## Methanococcus maripaludis Formate transporter (fdhC)

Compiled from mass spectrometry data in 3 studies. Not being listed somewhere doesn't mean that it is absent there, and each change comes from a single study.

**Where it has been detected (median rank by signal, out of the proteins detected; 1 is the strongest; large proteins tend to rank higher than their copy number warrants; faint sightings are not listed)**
cultured cells (Methanococcus maripaludis with Desulfovibrio vulgaris) [no. 43 of 3000 (1 study)]
cultured cells [no. 59 of 730 (3 studies, 24 to 160)]

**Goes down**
HR2 coculture sample 1000 vs ancestral coculture, in syntrophic coculture of Methanococcus maripaludis and Desulfovibrio vulgaris: 1.5x (n=5)